# ANXA1 – Annexin A1, Sus scrofa

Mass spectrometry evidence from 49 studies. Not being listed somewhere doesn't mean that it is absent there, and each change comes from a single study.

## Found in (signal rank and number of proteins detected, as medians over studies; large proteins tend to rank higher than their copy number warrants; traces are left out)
- IPEC-J2 cells	rank 7 of 2000 (1 study)
- IPEC-J2 cells (Sus scrofa with Salmonella enterica)	rank 10 of 2100 (1 study)
- airway leukocytes	rank 18 of 2400 (1 study)
- pancreatic ductal organoids	rank 34 of 8300 (1 study)
- lung	rank 49 of 4600 (1 study)
- anterior pituitary cells	rank 59 of 6400 (1 study)
- muscle satellite cells	rank 39 of 2700 (1 study)
- endometrium	rank 59 of 5100 (1 study)
- breast	rank 43 of 2200 (1 study)
- lung upper lobe	rank 59 of 2900 (1 study)
- lung lower lobe	rank 67 of 3200 (1 study)
- bladder urothelium	rank 27 of 490 (1 study)
- lung	rank 81 of 4200 (2 studies, 72 to 90)
- proximal colon	rank 100 of 3500 (1 study)
- jejunum (Sus scrofa domesticus with Porcine epidemic diarrhea virus)	rank 78 of 1300 (1 study)
- peripheral blood mononuclear cells	rank 150 of 2800 (1 study)
- jejunum	rank 110 of 1300 (1 study)
- distal colon	rank 180 of 3200 (1 study)
- left atrium	rank 240 of 5200 (1 study)
- right atrium	rank 250 of 5200 (1 study)
- ileal contents	rank 60 of 270 (1 study)
- artery	rank 180 of 2100 (1 study)
- mandibular alveolar bone	rank 85 of 400 (1 study)
- right ventricle	rank 360 of 5000 (1 study)
- stomach fundus	rank 260 of 2400 (1 study)
- maxillary alveolar bone	rank 120 of 430 (1 study)
- left ventricle	rank 410 of 5000 (1 study)
- granulosa cells	rank 390 of 3700 (2 studies, 250 to 530)
- sperm	rank 300 of 1800 (1 study)
- stomach pylorus	rank 400 of 3000 (1 study)
- pituitary gland	rank 600 of 6400 (1 study)
- longissimus dorsi muscle	rank 560 of 5100 (1 study)
- cecum	rank 480 of 3500 (1 study)
- caudate nucleus	rank 600 of 5100 (1 study)
- kidney	rank 520 of 3300 (1 study)
- skeletal muscle (upper arm)	rank 360 of 1600 (1 study)
- fermented sausage (Sus scrofa with Lactococcus lactis)	rank 460 of 1900 (1 study)
- heart left ventricle	rank 540 of 2400 (2 studies, 430 to 650)
- skeletal muscle (thigh)	rank 470 of 1700 (1 study)
- biceps femoris muscle	rank 340 of 910 (1 study)
- triceps brachii muscle	rank 360 of 950 (1 study)
- skeletal muscle	rank 490 of 1800 (4 studies, 200 to 550)
- liver	rank 740 of 3700 (2 studies, 710 to 770)
- adenohypophysis	rank 650 of 2600 (1 study)
- heart	rank 540 of 1700 (3 studies, 420 to 650)
- vocal fold	rank 640 of 1600 (1 study)
- retina	rank 430 of 650 (1 study)
- cerebral cortex	rank 1200 of 4600 (1 study)
- pancreas	rank 1500 of 6500 (2 studies, 1300 to 1700)
- ileum	rank 1100 of 3300 (1 study)
- blood plasma	rank 660 of 1000 (1 study)
- glomerulus	rank 820 of 1400 (1 study)
- jejunum	rank 1300 of 3500 (1 study)
- liver	rank 870 of 1500 (1 study)

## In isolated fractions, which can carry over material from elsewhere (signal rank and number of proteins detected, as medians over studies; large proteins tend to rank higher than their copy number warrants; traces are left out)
- esophagus, decellularized extracellular matrix	rank 14 of 93 (1 study)
- gastric parietal cells, stimulation-associated vesicles	rank 120 of 2400 (1 study)
- breast, decellularized extracellular matrix	rank 88 of 1300 (1 study)
- gastric parietal cells, tubulovesicles	rank 130 of 2400 (1 study)
- stomach, decellularized extracellular matrix	rank 80 of 660 (1 study)
- artery, decellularized extracellular matrix	rank 260 of 2400 (1 study)
- seminal plasma, extracellular vesicles	rank 240 of 1500 (4 studies, 190 to 300)
- kidney, cytosol	rank 450 of 1600 (1 study)

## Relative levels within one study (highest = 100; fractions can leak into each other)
- proximal colon 100, distal colon 97, jejunum 53

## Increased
- backfat of Ningxiang barrow pigs | 240 days vs 60 days of age | 1.3× (n=3)
- backfat of Ningxiang barrow pigs | 360 days vs 60 days of age | 1.4× (n=3)
- liver microsomes of Göttingen minipigs | postnatal day 3 vs adult | 1.7× (n=4)
- liver microsomes of Göttingen minipigs | gestational day 108 vs adult | 2.1× (n=4)
- satellite cells isolated from skeletal muscle of 3-day-old pigs and expanded in culture | differentiated vs proliferating, DMD | 1.7× (n=4)
- skeletal muscle of domestic pigs | DMD exon 52 deletion vs wild type, younger than 1 week | 3.3× (n=4)
- skeletal muscle of domestic pigs | DMD exon 52 deletion vs wild type, 4 months old | 7.7× (n=4)
- skeletal muscle of domestic pigs | DMD exon 52 deletion vs wild type, older than 6 months | 14× (n=2)
- skeletal muscle (tibialis cranialis) of 3.5-month-old pigs | Duchenne muscular dystrophy model (DMD exon 52 deletion) vs wild type | 2.7× (n=3)

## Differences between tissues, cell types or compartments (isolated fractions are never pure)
- gastrointestinal mucus of adult pig | jejunum vs proximal colon | 1.9× lower (n=3)